## P4HTM – Transmembrane prolyl 4-hydroxylase, Homo sapiens

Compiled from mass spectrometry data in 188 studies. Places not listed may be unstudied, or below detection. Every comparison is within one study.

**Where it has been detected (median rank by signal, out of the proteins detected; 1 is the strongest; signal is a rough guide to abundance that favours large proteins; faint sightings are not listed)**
intestinal organoid monolayers (Homo sapiens with microbial community) [#620 of 6300 (1 study)]
OVCAR-8 cells [#620 of 6000 (1 study)]
jejunal enteroids [#1600 of 6700 (1 study)]
TT cells [#1900 of 8100 (1 study)]
pancreatic β-like cell spheroids [#1200 of 2400 (1 study)]
iPSC-derived retinal pigment epithelium [#2500 of 7600 (1 study)]
MRC-5 cells [#2200 of 5900 (1 study)]
BJ fibroblasts [#1500 of 2500 (1 study)]
glioblastoma primary cells [#1700 of 3200 (1 study)]
SaOS-2 cells [#2200 of 5400 (2 studies, 2000 to 2400)]
retinal pigment epithelium [#2600 of 7100 (1 study)]
MRC-5 cells (Homo sapiens with Simian adenovirus Y25 with Severe acute respiratory syndrome coronavirus 2) [#2400 of 5900 (1 study)]
DKFZ-BT66 cells [#2400 of 5700 (1 study)]
22Rv1 cells [#2400 of 5400 (4 studies, 1600 to 4200)]
H226 cells [#1900 of 3100 (1 study)]
choroid plexus organoids [#2700 of 6300 (1 study)]
skin fibroblasts [#3000 of 7300 (2 studies, 2900 to 3000)]
iPSC-derived astrocytes [#2900 of 6800 (4 studies, 2400 to 4800)]
pancreatic islets [#2900 of 6900 (1 study)]
HCT-15 cells [#2700 of 5900 (2 studies, 1800 to 3600)]
bone marrow mesenchymal stem cells [#2300 of 4000 (1 study)]
iPSC-derived midbrain dopaminergic neurons [#3100 of 6800 (2 studies, 2600 to 3600)]
mammary epithelial and breast cancer cell lines [#2500 of 4300 (1 study)]
aortic smooth muscle cells [#2900 of 5300 (1 study)]
iPSC-derived neural cells [#3600 of 8300 (1 study)]
iPSC-derived neurons [#3500 of 7600 (2 studies, 2400 to 4600)]
NCI-H660 cells [#3900 of 9500 (1 study)]
cerebral organoids [#3400 of 6800 (3 studies, 2200 to 3600)]
pancreatic neuroendocrine neoplasm [#3600 of 7000 (1 study)]
T-REx-293 cells [#4100 of 8900 (1 study)]
dermal fibroblasts [#3300 of 5900 (3 studies, 2800 to 4000)]
HLE-B3 cells [#3000 of 4600 (1 study)]
luminal progenitor cells [#3400 of 5800 (1 study)]
BE(2)-C cells [#3900 of 7400 (1 study)]
HCT116 cells [#3800 of 7000 (8 studies, middle half 3600 to 4100)]
iPSC-derived dopaminergic neurons [#4300 of 8800 (1 study)]
KMS-34 cells [#3200 of 4700 (1 study)]
GSC456 glioblastoma stem cells [#3900 of 7000 (1 study)]
A549 cells (Homo sapiens with Influenza A virus) [#4300 of 8600 (1 study)]
cancer-associated fibroblasts [#3700 of 6400 (1 study)]
GP2d cells [#3900 of 6700 (1 study)]
granulosa cells [#3200 of 4600 (3 studies, 2200 to 3200)]
NCI-H2030 cells [#3700 of 6200 (1 study)]
brain organoids (Homo sapiens with Oropouche virus) [#3400 of 5200 (1 study)]
ARPE-19 cells [#4300 of 8300 (1 study)]
H441 cells [#4200 of 7700 (2 studies, 3900 to 4500)]
prostate cancer cells [#4700 of 9600 (1 study)]
MCF7 cells [#4100 of 7200 (11 studies, middle half 3600 to 4300)]
NCI-H292 cells [#3800 of 6000 (1 study)]
A549 cells [#4400 of 7900 (1 study)]
jejunal mucosa [#4000 of 6400 (1 study)]
NB1 cells [#4600 of 8300 (2 studies, 3700 to 5400)]
iPSC-derived cardiomyocytes [#4600 of 8600 (2 studies, 3500 to 5700)]
KYSE-270 cells [#4600 of 8300 (1 study)]
U251 cells [#4100 of 6600 (2 studies, 3700 to 4400)]
bone marrow mesenchymal stromal cells [#3800 of 5800 (1 study)]
LNCaP cells [#4400 of 7800 (2 studies, 4200 to 4700)]
lymphoma cell lines [#4800 of 9100 (1 study)]
fibroblasts (Homo sapiens with Human betaherpesvirus 5) [#4200 of 6900 (1 study)]
MDA-MB-231 cells [#4200 of 7000 (8 studies, middle half 3100 to 5800)]
cholangiocytes [#4400 of 7500 (1 study)]
SUM159PT cells [#4100 of 6400 (1 study)]
proximal tubular epithelial cells [#4000 of 6400 (1 study)]
HFFF-TERT fibroblasts (Homo sapiens with human cytomegalovirus) [#3900 of 5800 (1 study)]
DLD-1 cells [#4900 of 9300 (2 studies, 4900 to 5000)]
HFFF-TERT fibroblasts [#4200 of 6900 (2 studies, 3600 to 4900)]
cervical squamous cell carcinoma cells [#4100 of 6300 (1 study)]
HFFF-TERT fibroblasts (Homo sapiens with Vaccinia virus) [#4300 of 6900 (2 studies, 3700 to 4900)]
HUVEC [#4000 of 6000 (1 study)]
colon cancer cells [#4000 of 6100 (1 study)]
SW1463 cells [#4800 of 8600 (1 study)]
fibroblasts [#4300 of 6800 (1 study)]
OVCAR-3 cells [#4900 of 8700 (2 studies, 3400 to 6300)]
ovarian tumor [#4900 of 8900 (1 study)]
PC-3 cells [#4800 of 8300 (2 studies, 4300 to 5300)]
LS180 cells [#5500 of 11000 (1 study)]
JJN-3 cells [#4900 of 8400 (1 study)]
HAP1 cells [#4800 of 8000 (4 studies, 4100 to 5400)]
adrenal gland [#4300 of 6300 (1 study)]
Calu-3 cells (Homo sapiens with Severe acute respiratory syndrome coronavirus 2) [#4700 of 7500 (2 studies, 4300 to 5100)]
MCF7 and T47D cells [#4700 of 7400 (1 study)]
SW480 cells [#4900 of 8200 (4 studies, 4000 to 6400)]
iPSC-derived macrophages [#5200 of 9100 (1 study)]
BJ-5ta cells [#4400 of 6400 (1 study)]
HEK293 cells [#5000 of 8300 (4 studies, 2900 to 6000)]
induced neurons [#4900 of 8000 (2 studies, 4100 to 5800)]
NCI-H1568 cells [#4700 of 7200 (1 study)]
blood outgrowth endothelial cells [#5100 of 8300 (1 study)]
HFFF-TERT fibroblasts (Homo sapiens with Human betaherpesvirus 5) [#4900 of 7800 (1 study)]
PSN1 cells [#5300 of 8900 (1 study)]
aortic endothelial cells [#5200 of 8600 (1 study)]
mammary xenograft tumor (Homo sapiens with Mus musculus) [#5100 of 8100 (1 study)]
iPSC-derived neuronal cells [#5000 of 7600 (1 study)]
cultured breast cell line [#4700 of 6900 (1 study)]
SW620 cells [#5100 of 7900 (1 study)]
NCI-H929 cells [#5300 of 8500 (1 study)]
placenta barrier model [#4900 of 7200 (1 study)]
kidney tubular epithelial cells [#5600 of 9200 (1 study)]
iPSC-derived astrocytes (Homo sapiens with JC polyomavirus) [#5100 of 7600 (1 study)]
IMR-90 cells [#5100 of 7500 (1 study)]
renal proximal tubular epithelial cells (Homo sapiens with BK polyomavirus) [#5100 of 7500 (1 study)]
cardiac endothelial cells [#5400 of 8400 (1 study)]
induced pluripotent stem cells [#5200 of 7700 (2 studies, 4900 to 5500)]
medulloblastoma [#5400 of 8200 (1 study)]
liver endothelial cells [#5500 of 8400 (1 study)]
medulloblastoma tumor [#5500 of 8300 (1 study)]
lung [#5700 of 8800 (1 study)]
neural stem cells [#5500 of 8400 (2 studies, 4400 to 6700)]
foreskin fibroblasts [#5700 of 9000 (1 study)]
kidney endothelial cells [#5600 of 8500 (1 study)]
LS1034 cells [#5400 of 7900 (1 study)]
lentoid bodies [#5800 of 8700 (1 study)]
lung endothelial cells [#5700 of 8500 (1 study)]
1321N1 cells [#6600 of 11000 (1 study)]
brain endothelial cells [#5800 of 8500 (1 study)]
PANC-1 cells [#5900 of 8600 (1 study)]
Merkel cell carcinoma xenograft tumor (Homo sapiens with Mus musculus) [#6700 of 11000 (1 study)]
embryonic stem cells [#6300 of 9300 (2 studies)]
embryoid bodies [#6200 of 9000 (1 study)]

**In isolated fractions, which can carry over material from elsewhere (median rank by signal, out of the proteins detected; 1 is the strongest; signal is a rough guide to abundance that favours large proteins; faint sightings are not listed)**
retinal pigment epithelium, mitochondria-enriched fraction [#840 of 4100 (1 study)]

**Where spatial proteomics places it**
endoplasmic reticulum [THP-1 cells, iNeurons, A549 cells]
nucleus (UniProt gives endoplasmic reticulum) [NCI-H1568 cells, NCI-H2009 cells, NCI-H727 cells]

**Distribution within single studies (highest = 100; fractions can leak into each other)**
central nervous system cancer cell lines 100, prostate cancer cell lines 77, autonomic ganglia cancer cell lines 71, endometrium cancer cell lines 57, down to soft tissue cancer cell lines 21
MCF7 cells 100, HCC1419 cells 70, T47D cells 67, HCC1143 cells 64, down to SUM149PT cells 51
SUM185PE cells 100, HCC1937 cells 58, MDA-MB-231 cells 46, MDA-MB-453 cells 43, down to HCC2157 cells 28
TALL-104 cells 100, P30-OHKUBO cells 81, LC4-1 cells 75, TANOUE cells 63, down to ALL-PO cells 10
TT cells 100, KYSE-270 cells 17, COR-L24 cells 6, SU.86.86 cells 2

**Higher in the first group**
6 Gy irradiation (48 h) vs untreated, in PBRM1 knockout cells — human 1BR3-hTERT immortalized fibroblasts — 1.6-fold (n=2)
long-term zinc treatment vs untreated — human 22Rv1 prostate cancer cells — 1.6-fold (n=3)
22Rv1 prostate cancer cells vs benign RWPE-1 cells, both in MEM — human 22Rv1 prostate cancer cells vs human RWPE-1 benign prostate epithelial cells — 1.8-fold (n=3)
gefitinib (48 h) vs untreated, both with control siRNA — human A431 epidermoid carcinoma cells — 1.4-fold (n=3)
EBV infection (4 days) vs uninfected — primary B cells isolated from human peripheral blood and cultured — 2.5-fold (n=3)
EBV infection (7 days) vs uninfected — primary B cells isolated from human peripheral blood and cultured — 2.2-fold (n=3)
EBV infection (14 days) vs uninfected — primary B cells isolated from human peripheral blood and cultured — 3-fold (n=3)
EBV infection (28 days) vs uninfected — primary B cells isolated from human peripheral blood and cultured — 2.9-fold (n=3)
triple-negative breast tumor vs matched adjacent non-tumor tissue — surgically resected breast tissue from patients with triple-negative breast cancer — 2.3-fold (n=9)
covalent PIN1 inhibitor CL71 vs DMSO — cultured human cells — 1.3-fold (n=2)
STM METTL3 inhibitor vs DMSO — cultured human cells — 1.4-fold (n=4)
14 days of differentiation (PBS) vs undifferentiated — human neural stem cells differentiated in culture for 14 days vs human neural stem cells in culture — 1.8-fold (n=3)
120 days of differentiation vs undifferentiated stem cells — human neocortex-derived neuroepithelial stem cell cultures — 1.8-fold (n=2)
embryoid bodies vs iPSCs — embryoid bodies differentiated from human hi12 iPSCs vs human hi12 induced pluripotent stem cells — 1.3-fold (n=3)
ATP5F1B knockout vs wild type — human HEK293 cells — 1.6-fold (n=3)
RSL3 vs vehicle (DMSO) — human HT-1080 fibrosarcoma cells — 1.5-fold (n=3)
10 µM DUBTAC A1 (48 h) vs DMSO — human Huh7 cells — 1.6-fold (n=3)
replicative senescent vs proliferative — NP-40-insoluble fraction of human IMR90 lung fibroblasts — 1.7-fold (n=4)
Ngn2-induced neurons (18 days) vs hiPSCs — human hiPSC-derived Ngn2-induced neurons vs human hiPSCs — 45-fold (n=2)
day 8 vs day 0 of neuronal differentiation — H9 human embryonic stem cells differentiating into induced neurons by NGN2 induction — 1.3-fold (n=2)
FAM134C-GFP rescue vs double knockout without rescue — human H9 embryonic stem cell-derived induced neurons at day 12 of differentiation — 1.5-fold (n=3)
day 14 of neuronal induction vs undifferentiated iPSCs — human iPSC-derived cells carrying doxycycline-inducible NGN2, cultured feeder-free — 3.1-fold (n=3)
JC polyomavirus infection (day 21) vs mock infection — small extracellular vesicles from the supernatant of human iPSC-derived astrocytes — 1.5-fold (n=4)
day 10 of neuronal differentiation vs undifferentiated iPSCs — human KOLF2.1J iPSCs differentiated into neurons in culture — 1.9-fold (n=5)
day 14 of neuronal differentiation vs undifferentiated iPSCs — human KOLF2.1J iPSCs differentiated into neurons in culture — 3.4-fold (n=5)
day 21 of neuronal differentiation vs undifferentiated iPSCs — human KOLF2.1J iPSCs differentiated into neurons in culture — 4.8-fold (n=5)
day 28 of neuronal differentiation vs undifferentiated iPSCs — human KOLF2.1J iPSCs differentiated into neurons in culture — 3.6-fold (n=5)
LNCaP prostate cancer cells vs benign RWPE-1 cells, both in MEM — human LNCaP prostate cancer cells vs human RWPE-1 benign prostate epithelial cells — 2-fold (n=3)
TGF-β1 (10 days) vs untreated — human MCF10A cells — 1.4-fold (n=2)
STARD7 shRNA knockdown vs control shRNA — human MCF7 breast cancer cells — 1.5-fold (n=3)
ONECUT2 induction with doxycycline vs uninduced — human NCI-H510 small cell lung cancer cells with doxycycline-inducible ONECUT2 — 4-fold (n=4)
5 uM brequinar (24 h) vs DMSO — human PaTu-8988T pancreatic cancer cells — 1.9-fold (n=3)
PC3 prostate cancer cells vs benign RWPE-1 cells, both in MEM — human PC3 prostate cancer cells vs human RWPE-1 benign prostate epithelial cells — 2.6-fold (n=3)
reconditioning with whole blood vs decellularized — tissue-engineered human veins — 1.7-fold (n=15)
etoposide-resistant WERI-ETOR vs parental WERI-RB1 — human WERI-RB1 retinoblastoma cells — 1.6-fold (n=5)

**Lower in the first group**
PeS-9 (4 µM, 48 h) vs DMSO vehicle — human 22Rv1 prostate cancer cells — 3.1-fold (n=3)
osteogenic induction for 14 days vs growth medium (day 0), mock control cells — human ASC/TERT1 adipose-derived mesenchymal stem cells carrying an empty vector — 2.1-fold (n=3)
osteogenic induction for 14 days vs growth medium (day 0), control shRNA cells — human ASC/TERT1 adipose-derived mesenchymal stem cells carrying a control shRNA vector — 3.2-fold (n=3)
prototypic OROV BeAn infection vs mock — brain organoids derived from human induced pluripotent stem cells — 2.1-fold (n=3)
novel reassortant OROV infection vs mock — brain organoids derived from human induced pluripotent stem cells — 3.3-fold (n=3)
semantic dementia vs non-demented controls — laser-capture microdissected dentate gyrus of human hippocampus — 1.8-fold (n=15)
rosiglitazone vs solvent control — adipocytes differentiated in culture from stromal vascular fraction cells of human subcutaneous adipose tissue — 1.6-fold (n=7)
5 µM FRB44 vs untreated — patient-derived GNS166 glioma stem cells cultured as adherent neural stem cell cultures — 1.7-fold (n=4)
KRAS G13D vs wild-type KRAS expression — human HEK293 Flp-In T-REx cells with tetracycline-induced KRAS-APEX2 fusion — 1.5-fold (n=3)
iPSC 201B7 vs parental dermal fibroblasts — human induced pluripotent stem cells 201B7 vs human dermal fibroblasts HDF1388 in culture — 4.5-fold (n=3)
day 3 of neuronal differentiation vs undifferentiated iPSCs — human KOLF2.1J iPSCs differentiated into neurons in culture — 1.5-fold (n=5)
day 4 of differentiation vs day 0 iPSCs — human Ff-I01 iPSCs differentiated into hepatocyte-like cells in 2D culture — 1.7-fold (n=2)
basal-out suspension culture vs Matrigel culture, both in differentiation medium for 6 days — human jejunal enteroids derived from adult stem cells — 3.6-fold (n=4)
apical-out suspension culture vs Matrigel culture, both in differentiation medium for 6 days — human jejunal enteroids derived from adult stem cells — 3.5-fold (n=4)
compound T (48 h) vs DMSO — human LNCaP cells — 2.3-fold (n=3)
co-culture with neural progenitor cells vs spheroids alone — human MCF-7 breast cancer cells FACS-sorted from 3D spheroids — 1.6-fold (n=4)
long-term estrogen-deprived (LTED) vs parental, both serum-starved and unstimulated — human MCF7 breast cancer cells — 2.2-fold (n=3)
long-term estrogen-deprived (LTED) cells in their own estrogen-free medium vs parental cells in normal medium — human MCF7 breast cancer cells — 2-fold (n=3)
long-term estrogen deprivation vs parental regular medium — human MCF7 breast cancer cells — 2.2-fold (n=3)
PLXNB2 siRNA knockdown vs control siRNA, both as clusters — human MDA-MB-231 breast cancer cells — 1.9-fold (n=3)
doxycycline-induced EWSR1-FLI1 knockdown vs untreated — human MHH-ES-1 Ewing sarcoma cells with doxycycline-inducible EWSR1-FLI1 shRNA — 1.5-fold (n=3)
compound T (48 h) vs DMSO — human PC3 cells — 2.3-fold (n=3)
JNJ-64619178 plus indisulam (96 h) vs DMSO — human PSN1 pancreatic cancer cells — 1.7-fold (n=8)
day 8 vs day 0 of neuronal induction, 3D culture — human ReNcell neural stem cells differentiated into neurons — 1.4-fold (n=2)
day 18 vs day 0 of neuronal induction, 3D culture — human ReNcell neural stem cells differentiated into neurons — 1.7-fold (n=2)
48 h after enzymatic dissociation vs undissociated monolayer — human induced pluripotent stem cell-derived retinal pigment epithelium monolayers — 1.4-fold (n=3)
10 µM TBBPA vs DMSO (8 days) — in vitro differentiated human SGBS adipocytes — 2.1-fold (n=4)
temozolomide for 21 days vs untreated — human U251 glioblastoma cells under continuous temozolomide treatment — 1.7-fold (n=5)
TBXT-inhibiting DARPin D4 vs control DARPin E3_5, both with non-targeting sgRNA — human UM-Chor1 chordoma cells expressing Cas9 — 2.1-fold (n=3)

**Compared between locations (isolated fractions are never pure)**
FOXJ1-positive vs FOXJ1-negative epithelium — laser-microdissected epithelial cells from human fallopian tube lesions and high-grade serous carcinoma — 1.7-fold higher (n=25)
islets vs exocrine tissue, non-pregnant — Homo sapiens — 5.1-fold higher (n=6)
PC3 vs 22RV1 cells, both vehicle controls in full medium — Homo sapiens — 4-fold lower (n=2)